# Thioredoxin-like protein, putative (PF3D7_1419200) in Plasmodium falciparum [Q8ILQ8]

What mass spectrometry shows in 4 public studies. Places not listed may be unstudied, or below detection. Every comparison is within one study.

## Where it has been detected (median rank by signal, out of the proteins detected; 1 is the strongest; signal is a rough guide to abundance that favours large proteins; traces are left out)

  cultured cells	no. 680 of 3800 (2 studies, 450 to 900)
  gametocytes	no. 770 of 4300 (1 study)
  asexual blood stage (Plasmodium falciparum with Homo sapiens)	no. 960 of 5900 (1 study)
  cultured cells (Plasmodium falciparum with Homo sapiens)	no. 780 of 2500 (1 study)